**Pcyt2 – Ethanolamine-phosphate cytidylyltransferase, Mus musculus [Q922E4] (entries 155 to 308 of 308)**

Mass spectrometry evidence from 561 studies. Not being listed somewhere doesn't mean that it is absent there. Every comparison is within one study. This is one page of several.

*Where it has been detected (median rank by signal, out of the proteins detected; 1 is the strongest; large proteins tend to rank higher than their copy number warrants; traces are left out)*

* spermatocytes	rank 3100 of 7000 (1 study)
* Pfa1 cells	rank 2400 of 4100 (1 study)
* hematopoietic progenitor cells	rank 3000 of 6600 (1 study)
* spleen B cells	rank 2900 of 5900 (2 studies, 2700 to 3000)
* spleen T cells	rank 2100 of 3300 (1 study)
* AML cells	rank 2800 of 5600 (1 study)
* subcutaneous white adipose tissue	rank 2900 of 6100 (3 studies, 2000 to 3100)
* tibialis anterior muscle	rank 2000 of 3000 (1 study)
* cortical GFP-negative cells	rank 2600 of 4700 (1 study)
* B16-F10 cells	rank 3300 of 7400 (1 study)
* bone marrow-derived dendritic cells	rank 2200 of 3200 (1 study)
* mIMCD-3 cells	rank 2700 of 5100 (2 studies, 2200 to 3200)
* paw skin	rank 3200 of 6900 (2 studies)
* spermatogonia	rank 3000 of 5900 (2 studies, 2800 to 3200)
* kidney glomerulus	rank 3700 of 8800 (1 study)
* macrophages	rank 2900 of 5500 (2 studies, 2700 to 3100)
* pluripotent stem cells	rank 3300 of 7000 (1 study)
* mini-oocytes	rank 3100 of 6000 (1 study)
* colon epithelium (Mus musculus with Citrobacter rodentium)	rank 3100 of 6300 (1 study)
* submandibular gland	rank 2500 of 3900 (1 study)
* cultured microglia	rank 3400 of 7000 (1 study)
* neocortex	rank 2900 of 5100 (1 study)
* skin fibroblasts	rank 3000 of 5400 (1 study)
* intestinal crypts	rank 2600 of 4100 (1 study)
* neural stem cells	rank 3200 of 6200 (2 studies, 1900 to 4600)
* sublingual gland	rank 2600 of 3900 (1 study)
* embryonic stem cells	rank 3000 of 5200 (19 studies, middle half 2600 to 3300)
* bone marrow inflammatory monocytes	rank 3400 of 6700 (1 study)
* embryonic fibroblasts	rank 3400 of 6500 (17 studies, middle half 2500 to 4000)
* lung tumor	rank 3200 of 5500 (1 study)
* reprogrammed hepatocytes	rank 2700 of 3800 (1 study)
* NIH-3T3 cells	rank 3300 of 5800 (2 studies, 3100 to 3500)
* astrocytes	rank 3600 of 6800 (2 studies, 2100 to 5100)
* gonadal white adipocytes	rank 3800 of 7600 (1 study)
* spinal cord stem cell cultures	rank 3100 of 4900 (1 study)
* calvarial osteoblasts	rank 3000 of 4800 (1 study)
* posterior presomitic mesoderm	rank 3800 of 7400 (1 study)
* splenic red pulp macrophages	rank 3500 of 6400 (1 study)
* lung neutrophils	rank 2900 of 4200 (1 study)
* pelvis	rank 3500 of 6100 (1 study)
* marginal zone B cells	rank 3200 of 4900 (1 study)
* splenic marginal zone B cells	rank 3200 of 4900 (1 study)
* cecum	rank 2900 of 4200 (1 study)
* head	rank 3400 of 5800 (1 study)
* embryo	rank 3300 of 5400 (2 studies, 3200 to 3500)
* fibroblasts	rank 4100 of 7900 (1 study)
* MEF cells	rank 3300 of 5100 (1 study)
* liver sinusoidal endothelial cells	rank 3700 of 6500 (1 study)
* hepatoma cells	rank 4400 of 8600 (1 study)
* pancreatic islets	rank 4300 of 8400 (3 studies, 2300 to 4400)
* peritoneal mast cells	rank 3300 of 4700 (1 study)
* forearm bone	rank 3900 of 6400 (1 study)
* femur	rank 3900 of 6200 (1 study)
* somites	rank 4300 of 7500 (1 study)
* LLC cells	rank 3700 of 5500 (1 study)
* anterior presomitic mesoderm	rank 4400 of 7500 (1 study)
* muscle stem cells	rank 3900 of 5900 (2 studies, 3200 to 4600)
* brain endothelial cells	rank 4400 of 7200 (1 study)
* peritoneal macrophages	rank 4700 of 6800 (1 study)
* intestinal epithelial cells	rank 4900 of 7300 (1 study)

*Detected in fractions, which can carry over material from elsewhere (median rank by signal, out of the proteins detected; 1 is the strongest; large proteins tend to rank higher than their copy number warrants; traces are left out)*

* liver, extracellular matrix	rank 210 of 2800 (1 study)
* liver, extracellular vesicles	rank 240 of 1400 (1 study)
* liver, cytoplasm	rank 560 of 6600 (1 study)
* liver, post-nuclear supernatant	rank 440 of 3800 (1 study)
* hippocampus, cytosol	rank 960 of 7800 (1 study)
* cerebral cortex, cytosol	rank 1100 of 8200 (1 study)
* gastrocnemius muscle, soluble fraction	rank 810 of 4300 (1 study)
* liver, membranes	rank 740 of 3500 (1 study)
* cortical neuron neurites, neurites	rank 850 of 4500 (1 study)
* stem cells, chromatin	rank 930 of 4600 (1 study)
* liver, nuclear extract	rank 1400 of 6500 (1 study)
* cerebral cortex, synaptoneurosomes	rank 1600 of 8600 (1 study)
* cortical neuron soma, soma	rank 1300 of 5800 (1 study)
* heart left ventricle, soluble fraction	rank 1300 of 5500 (1 study)
* cerebral cortex, synaptosomes	rank 1800 of 8100 (1 study)
* bone marrow, cytoplasm	rank 1800 of 8000 (1 study)
* hippocampus, synaptosomes	rank 1500 of 5000 (3 studies, 1400 to 2100)
* striatum, synaptosomes	rank 2100 of 7800 (1 study)

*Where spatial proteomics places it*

* cytoplasm	liver

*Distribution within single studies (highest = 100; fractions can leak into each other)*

* left ventricle 100, right ventricle 88, left atrium 43, right atrium 35
* liver 100, brain 44, kidney 33
* morula 100, blastocyst 79, 8-cell embryo 52, 4-cell embryo 41, down to late 2-cell embryo 32
* skeletal muscle 100, muscle-tendon junction 91, tendon 26
* BV-2 cells 100, cultured microglia 50, microglia 27
* liver 100, brain 37, kidney 37
* liver 100, small intestine 40, heart 39, brain 35, down to stomach 10
* sciatic nerve 100, dorsal spinal cord 91, dorsal root ganglion 31, paw skin 20
* fractions of neural stem cells: cytosol 100, whole 49, nucleus 13
* fractions of 4T1 cells: large extracellular vesicles 100, small extracellular vesicles 83, blebbisomes 45, motile vesicles 36, down to 2800 g pellet 34

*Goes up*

* LPS + IL-4 stimulation vs naive — primary B cells from mouse lymph nodes, activated in culture — 2.5× (n=3)
* activated vs naive — primary B cells from mouse lymph nodes — 2× (n=3)
* LPS and IL-4 (24 h) vs naive — CD19+ B cells sorted from lymph nodes of adult C57BL/6 mice — 1.9× (n=3)
* anti-CD40 (40 h) vs naive — B cells purified from lymph nodes of adult C57BL/6 mice — 1.9× (n=3)
* anti-CD40 + IL-4 (40 h) vs naive — B cells purified from lymph nodes of adult C57BL/6 mice — 2.7× (n=3)
* anti-IgM (40 h) vs naive — B cells purified from lymph nodes of adult C57BL/6 mice — 1.8× (n=3)
* anti-IgM + anti-CD40 (40 h) vs naive — B cells purified from lymph nodes of adult C57BL/6 mice — 2.1× (n=3); this study has 2 more such comparisons
* Acly shRNA knockdown vs control — mouse C3H10T1/2 cells — 2× (n=3)
* CD3/CD28 stimulation for 48 h vs not stimulated, Foxk1 knockout — CD8+ T cells from wild-type mice — 1.6× (n=4)
* 48 h vs 0 h — mouse embryonic stem cell-derived gastruloids — 1.5× (n=3)
* 96 h vs 0 h — mouse embryonic stem cell-derived gastruloids — 1.5× (n=3)
* type 2 diabetes (DMSO vehicle) vs healthy control — hippocampus of adult mice — 1.5× (n=4)
* differentiated enterocyte-like state (Wnt inhibition with IWP-2) vs crypt-like state (Wnt stimulation with CHIR99021) — mini-gut organoids grown from mouse Lgr5+ intestinal stem cells in Matrigel — 2.2× (n=3)
* differentiated (Wnt inhibition, IWP-2) vs crypt-like (Wnt stimulation, CHIR99021) — mini-gut organoids grown in Matrigel from mouse Lgr5+ intestinal stem cells — 2.2× (n=3)
* 4 weeks vs 1 week of age — kidney of C57BL/6J mice — 1.9× (n=10)
* 4 weeks vs 1 week of age — liver of C57BL/6J mice — 1.8× (n=10)
* 450 mOsm/l medium vs 350 mOsm/l control, both at 37 °C — quiescent primary lung fibroblasts from mice, grown to confluence in culture — 1.3× (n=2)
* morula vs 8-cell embryo — mouse oocytes and preimplantation embryos — 1.9× (n=3)
* valinomycin vs vehicle — mouse NIH-3T3 fibroblasts — quantified only in Valinomycin (n=3)
* 24 h 2D culture of primary hepatocytes vs whole liver — primary hepatocytes isolated from liver of adult male C57BL/6NTac mice and 2D-cultured vs liver of adult male C57BL/6NTac mice — 2.2× (n=8)
* Maea conditional knockout vs wild type — sorted blood reticulocytes of mice — 1.6× (n=3)
* Ypel5 conditional knockout vs wild type — sorted blood reticulocytes of mice — 1.3× (n=3)
* Ube2h conditional knockout (Vav1-Cre) vs wild type — sorted blood reticulocytes of mice — 1.4× (n=3)
* Maea conditional knockout (Vav1-Cre) vs wild type — sorted blood reticulocytes of mice — 1.6× (n=2)
* cold (5 °C) vs thermoneutral (30 °C), 3 weeks — subcutaneous white adipose tissue of male C57BL/6J mice — 2.4× (n=5)
* 5% protein vs 20% protein diet, both high-carbohydrate, wild type — white adipose tissue of mice — 1.7× (n=4)

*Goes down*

* high-fat diet vs normal chow diet — interscapular brown adipose tissue of mice — 1.4× (n=4)
* CD3/CD28 activation for 48 h vs non-stimulated, empty vector — primary CD4+ T cells from mice transduced with an empty vector — 1.6× (n=4)
* wild-type C. rodentium-attached cells (6 dpi) vs uninfected — EpCAM+ colonic epithelial cells sorted from distal colon of C57BL/6 mice — 2.2× (n=3)
* CRM12 C. rodentium-attached cells (6 dpi) vs uninfected — EpCAM+ colonic epithelial cells sorted from distal colon of C57BL/6 mice — 2.4× (n=3)
* CYLD-deficient vs wild-type, day 3 of reprogramming — mouse embryonic fibroblasts and early iPSC colonies during reprogramming with Yamanaka factors — 1.8× (n=3)
* CYLD-deficient vs wild-type, day 4 of reprogramming — mouse embryonic fibroblasts and early iPSC colonies during reprogramming with Yamanaka factors — 1.9× (n=3)
* serum/LIF steady state vs 2iL ground state — mouse E14Tg2a embryonic stem cells — 2.1× (n=3)
* 2iL to serum/LIF for 1 day vs 2iL — mouse E14Tg2a embryonic stem cells — 1.6× (n=3)
* TGFB1 vs untreated, in wild-type hepatocytes — conditioned medium (secretome) of cultured wild-type mouse hepatocytes — 1.5× (n=4)
* liver-specific Lonp1 knockout vs wild type — liver of mice — 2.3× (n=3)
* cold (5 °C) vs thermoneutral (30 °C), 3 weeks — liver of male C57BL/6J mice — 1.5× (n=8)
* arachidonic acid-rich ARASCO oil diet vs standard HFFC diet, in Faah S268D knock-in mice — liver of adult mice fed a high-fat, high-fructose, high-cholesterol (HFFC) diet — 1.5× (n=7)
* 32 °C vs 37 °C, both in 350 mOsm/l medium — quiescent primary lung fibroblasts from mice, grown to confluence in culture — 1.4× (n=2)
* tirapazamine-resistant subline (kept in 5 µM tirapazamine) vs parental line — mouse MH22a hepatoma cells — 1.4× (n=3)
* spared nerve injury vs sham surgery, 14 days after — sciatic nerve of 4-week-old male mice — 1.7× (n=6)
* hypoxia vs normoxia, wild type — murine T cells — 1.5× (n=4)
* human aromatase overexpression (AROM+) vs wild type — testis of 11-month-old male mice — 1.7× (n=3)

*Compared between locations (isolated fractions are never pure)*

* MoVes vs small EVs — extracellular vesicles from mouse 4T1 breast cancer cells — 2× lower (n=3)
* MoVes vs large EVs — extracellular vesicles from mouse 4T1 breast cancer cells — 3× lower (n=3)
* brain capillary fraction vs whole brain lysate — Mus musculus — quantified only in whole brain (n=4)
* isolated brain endothelial cells vs full brain tissue — Mus musculus — 25× lower (n=4)
* dorsal spinal cord vs dorsal root ganglia — Mus musculus — 2.9× higher (n=6)
* kidney vs brain — Mus musculus — 1.4× lower (n=2)
* kidney vs liver, ZT4 — Mus musculus nuclear extract — 3.4× lower (n=3)
* kidney vs liver, ZT7 — Mus musculus nuclear extract — 3.3× lower (n=3)
* kidney vs liver, ZT10 — Mus musculus nuclear extract — 5.3× lower (n=3)
* left atrium vs left ventricle — heart tissue of mice — 2.3× lower (n=3)
* liver vs brain — Mus musculus — 2.3× higher (n=2)
* liver vs brain — Mus musculus — 2.7× higher (n=2)
* lung vs liver — Mus musculus membranes — quantified only in Liver untreated (n=3)
* lung vs liver, ZT7 — Mus musculus nuclear extract — 7.2× lower (n=3)
* lung vs liver, ZT10 — Mus musculus nuclear extract — 25× lower (n=3)
* nucleus vs whole cell input — mouse neural stem cells — 3.8× lower (n=4)
* nucleus vs cytosol — mouse neural stem cells — 7.9× lower (n=4)
* right atrium vs right ventricle — heart tissue of mice — 2.2× lower (n=3)
* exosomes vs parental cell lysate — Mus musculus T-cell blasts — 4× lower (n=3)
* tendon vs central muscle — soleus muscle of mice, dissected into parts — 3.7× lower (n=4)
* tendon vs muscle-tendon junction — soleus muscle of mice, dissected into parts — 3.5× lower (n=4)

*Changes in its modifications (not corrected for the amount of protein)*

* Y51 phosphotyrosine (Q922E4): Fgfr2 lacking exon 18 vs full-length Fgfr2 — mouse NMuMG mammary epithelial cells stably expressing the indicated construct — quantified only in Fgfr2-dE18 (n=3)